**Caenorhabditis elegans CELE_Y17G9B.5, Evolutionarily conserved signaling intermediate in Toll pathway, mitochondrial**

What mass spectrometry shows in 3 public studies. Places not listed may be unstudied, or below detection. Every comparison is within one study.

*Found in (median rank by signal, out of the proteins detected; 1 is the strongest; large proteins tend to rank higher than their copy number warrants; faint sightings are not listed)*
* young adult; #2200 of 5400 (1 study)
* whole animal; #2800 of 4300 (1 study)

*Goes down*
* day 6 vs day 0, wild type [insoluble protein aggregates from Caenorhabditis elegans]: 2.3x (n=3)